## Os04g0456700, Os04g0456700 protein, Oryza sativa

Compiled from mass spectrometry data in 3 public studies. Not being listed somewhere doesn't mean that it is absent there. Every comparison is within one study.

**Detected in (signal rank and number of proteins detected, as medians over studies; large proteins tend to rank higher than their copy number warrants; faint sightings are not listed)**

- leaf (Oryza sativa with Schizotetranychus oryzae): rank 130 of 510 (1 study)
- shoot (Oryza sativa with Rhizoctonia solani): rank 580 of 4300 (1 study)
- shoot: rank 750 of 4300 (1 study)
- leaf: rank 1100 of 3300 (2 studies, 210 to 2000)

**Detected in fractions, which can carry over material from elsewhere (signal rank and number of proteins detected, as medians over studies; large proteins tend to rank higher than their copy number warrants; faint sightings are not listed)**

- shoot, extracellular vesicles: rank 79 of 3900 (1 study)
- shoot, extracellular vesicles (Oryza sativa with Rhizoctonia solani): rank 110 of 3300 (1 study)

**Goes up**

- Schizotetranychus oryzae infestation vs control [leaves of greenhouse-grown Oryza sativa cv. Nipponbare plants]: 1.9× (n=3)